OCIA domain-containing protein 2 (OCIAD2), Bos taurus [Q3SYY7]

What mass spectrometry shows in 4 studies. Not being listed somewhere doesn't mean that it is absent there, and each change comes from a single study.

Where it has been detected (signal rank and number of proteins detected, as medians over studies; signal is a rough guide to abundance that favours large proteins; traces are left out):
- kidney | no. 790 of 5200 (1 study)
- rumen epithelium | no. 1500 of 3000 (1 study)
- myoblasts | no. 2300 of 4800 (1 study)
- arcuate nucleus | no. 2900 of 4300 (1 study)

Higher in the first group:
- conventional differentiation medium vs undifferentiated myoblasts in myoblast medium [primary bovine myoblast lines derived from skeletal muscle and expanded in culture]: 1.4-fold (n=2)